## YJL070C – Inactive deaminase YJL070C in Saccharomyces cerevisiae [P40361]

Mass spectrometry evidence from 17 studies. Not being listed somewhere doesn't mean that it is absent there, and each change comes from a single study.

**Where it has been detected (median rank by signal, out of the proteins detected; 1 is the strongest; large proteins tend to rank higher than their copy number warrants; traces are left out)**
- cultured cells — rank 2200 of 4100 (12 studies, middle half 1800 to 2600)

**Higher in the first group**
- wild-type Saccharomyces cerevisiae cells grown in SCD medium; tunicamycin (4 h) vs untreated, in rpn4 deletion cells: quantified only in rpn4 tunicamycin 4 h (n=4)

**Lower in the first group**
- Saccharomyces cerevisiae chemostat cultures at dilution rate 0.2 per hour; nitrogen limitation (C/N 50) vs carbon limitation: 1.4× (n=2)
- Saccharomyces cerevisiae BY4741 cells; 2 h glycerol at 37°C vs glucose, wild type: 2× (n=4)

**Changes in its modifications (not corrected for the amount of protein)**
- S178 phosphorylation (P40361): Saccharomyces cerevisiae cells grown in SD medium; heat shock vs exponential growth, both untreated: 3.3× higher (n=3)
- S72 phosphorylation (P40361): Saccharomyces cerevisiae wild-type cells grown in synthetic dextrose complete medium; nitrogen starvation vs exponential growth, wild type: 1.6× lower (n=6)